DRAM2 (DNA damage-regulated autophagy modulator protein 2), Homo sapiens

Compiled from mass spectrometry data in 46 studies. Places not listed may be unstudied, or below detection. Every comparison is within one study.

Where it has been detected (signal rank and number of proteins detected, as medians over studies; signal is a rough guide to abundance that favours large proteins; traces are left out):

• microglia; no. 2800 of 7200 (1 study)
• hepatocytes; no. 3200 of 5100 (1 study)
• hepatic stellate cells; no. 3900 of 6400 (1 study)
• cultured adipocytes; no. 3800 of 6000 (1 study)
• monocyte-derived macrophages; no. 3700 of 5800 (1 study)
• LPS141 cells; no. 4100 of 6600 (1 study)
• 2-cell embryo; no. 4000 of 6100 (1 study)
• K562 cells; no. 4500 of 7300 (2 studies, 4100 to 4900)
• dermal microvascular endothelial cells; no. 4200 of 6500 (1 study)
• A431 cells; no. 4800 of 8000 (2 studies, 4600 to 4900)
• HEK293 cells; no. 4800 of 8000 (6 studies, 3200 to 5400)
• PSN1 cells; no. 5100 of 8900 (1 study)
• HMy2.C1R cells; no. 4800 of 7700 (1 study)
• jejunal enteroids; no. 4600 of 6700 (1 study)
• liver sinusoidal endothelial cells; no. 4600 of 6800 (1 study)
• HUVEC; no. 5700 of 8500 (1 study)
• HT-29 cells; no. 6000 of 9400 (2 studies, 5700 to 6400)
• cardiac endothelial cells; no. 5800 of 8400 (1 study)
• iPSC-derived macrophages; no. 6100 of 9100 (1 study)
• SW1463 cells; no. 5900 of 8600 (1 study)
• NCI-H660 cells; no. 6600 of 9500 (1 study)
• iPSC-derived cardiomyocytes; no. 7600 of 11000 (1 study)

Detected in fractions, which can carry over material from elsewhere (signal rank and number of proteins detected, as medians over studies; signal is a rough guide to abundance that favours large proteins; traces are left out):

• K562 cells, lysosomes; no. 260 of 3700 (1 study)
• SK-N-BE(2)-C cells, plasma membrane; no. 900 of 4900 (1 study)
• IMR-5 cells, plasma membrane; no. 930 of 4500 (1 study)
• K562 cells, lysosomal insoluble fraction; no. 830 of 3600 (1 study)
• Kelly cells, plasma membrane; no. 810 of 3400 (1 study)
• SH-SY5Y cells, plasma membrane; no. 1000 of 4600 (1 study)
• NBL-S cells, plasma membrane; no. 1100 of 4800 (1 study)
• neuroblastoma xenograft, plasma membrane; no. 1200 of 4500 (1 study)

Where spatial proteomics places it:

• Golgi apparatus, including endosome and lysosome; HCC827 cells, U251 cells
• lysosome; HEK293 cells

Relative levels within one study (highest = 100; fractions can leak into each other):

• HCC1937 cells 100, HCC70 cells 84, BT-549 cells 71, HCC1954 cells 53, down to LCC2 cells 37
• COG-LL-356h cells 100, Kasumi-10 cells 94, MHH-CALL-2 cells 90, PEER cells 85, down to MOLT-4 cells 38

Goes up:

• ATP5F1B knockout vs wild type — human HEK293 cells — 2x (n=3)
• chronic heat stress 39 °C for 4 days vs 37 °C, wild type — human HEK293T cells — 1.7x (n=3)
• chronic heat stress 39 °C for 1 day vs 37 °C, Hsp90β knockout — human HEK293T cells — 1.7x (n=3)
• chronic heat stress 39 °C for 4 days vs 37 °C, Hsp90β knockout — human HEK293T cells — 2x (n=3)
• day 2 vs day 0 of neuronal differentiation — H9 human embryonic stem cells differentiating into induced neurons by NGN2 induction — 1.4x (n=2)
• day 4 vs day 0 of neuronal differentiation — H9 human embryonic stem cells differentiating into induced neurons by NGN2 induction — 2.4x (n=2)
• day 6 vs day 0 of neuronal differentiation — H9 human embryonic stem cells differentiating into induced neurons by NGN2 induction — 2.7x (n=2)
• day 8 vs day 0 of neuronal differentiation — H9 human embryonic stem cells differentiating into induced neurons by NGN2 induction — 1.7x (n=2); this study has 2 more such comparisons
• day 17 of differentiation vs day 0 — human induced pluripotent stem cells differentiated into keratinocytes in culture — quantified only in Day 17 (n=5)
• MYLIP knockdown vs non-targeting control — lysosomes isolated by Lyso-IP from human K562 CRISPRi cells (total lysosomal extract) — 1.6x (n=3)
• JWJ-01-306 (5 days) vs DMSO — human pancreatic ductal adenocarcinoma cells — 1.8x (n=3)
• sotorasib plus JWJ-01-306 vs sotorasib alone (5 days) — human pancreatic ductal adenocarcinoma cells — 2.6x (n=3)
• differentiation for 10 days vs undifferentiated, wild type — human SH-SY5Y neuroblastoma cells — quantified only in WT differentiated 10 (n=3)
• PMA-differentiated M0 macrophages vs undifferentiated THP-1 monocytes — PMA-differentiated human THP-1 macrophages vs human THP-1 cells — 4.3x (n=3)

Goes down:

• HNF4A DNA-binding domain deletion vs wild type, at day 16 — immature hepatocytes (day 16 of differentiation) derived from human embryonic stem cells — quantified only in Day 16 WT (n=4)
• iPSC 201B7 vs parental dermal fibroblasts — human induced pluripotent stem cells 201B7 vs human dermal fibroblasts HDF1388 in culture — 2.9x (n=3)
• passage 0 vs day 17 of differentiation — human induced pluripotent stem cells differentiated into keratinocytes in culture — 1.7x (n=5)
• 1000 nM PTN vs untreated — human iPSC-derived microglia-like cells — 2.2x (n=4)
• ATP6V1E1 knockdown vs non-targeting control — lysosomes isolated by Lyso-IP from human K562 CRISPRi cells (total lysosomal extract) — 1.8x (n=3)
• IFN-γ (48 h) vs no IFN-γ, both with negative control siRNA — human NCI-H1944 lung adenocarcinoma cells — 1.4x (n=3)
• sotorasib (5 days) vs DMSO — human pancreatic ductal adenocarcinoma cells — 2.1x (n=3)
• 10 µM TBBPS vs DMSO (8 days) — in vitro differentiated human SGBS adipocytes — 1.5x (n=4)
• 10 µM TCBPA vs DMSO (8 days) — in vitro differentiated human SGBS adipocytes — 1.8x (n=4)
• 10 µM TCBPS vs DMSO (8 days) — in vitro differentiated human SGBS adipocytes — 1.9x (n=4)

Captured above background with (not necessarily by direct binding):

• TMEM192-3xHA vs TMEM192-2xFLAG IP, in parental cells — lysosome immunoprecipitations from human 293T cells expressing tagged TMEM192 — quantified only in PAR HA LysoIP (n=4)
• TMEM192-3xHA vs TMEM192-2xFLAG IP, in TECPR2 mutant cells — lysosome immunoprecipitations from human 293T cells expressing tagged TMEM192 — quantified only in MUT HA LysoIP (n=4)

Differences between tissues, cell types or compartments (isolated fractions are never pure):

• membrane/organelle fraction vs cytosol, resting cells — Homo sapiens CD4+ T cells — 2.6x higher (n=3)

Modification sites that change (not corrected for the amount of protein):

• Y247 phosphotyrosine (Q6UX65): ETC-159 (56 h) vs vehicle — orthotopic xenograft tumours of human HPAF-II pancreatic cancer cells in NSG mice — quantified only in vehicle (n=5)